## Chlorocebus sabaeus A0A0D9RXH8 – ATPase dynein-related AAA domain-containing protein

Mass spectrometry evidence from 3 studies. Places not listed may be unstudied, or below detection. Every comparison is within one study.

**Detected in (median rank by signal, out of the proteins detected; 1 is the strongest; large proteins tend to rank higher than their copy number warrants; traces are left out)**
* Vero E6 cells  rank 2300 of 5100 (2 studies, 1200 to 3300)
* COS-7 cells  rank 2900 of 7900 (1 study)
* Vero E6 cells (Chlorocebus sabaeus with Severe acute respiratory syndrome coronavirus 2)  rank 2400 of 5200 (2 studies, 1500 to 3300)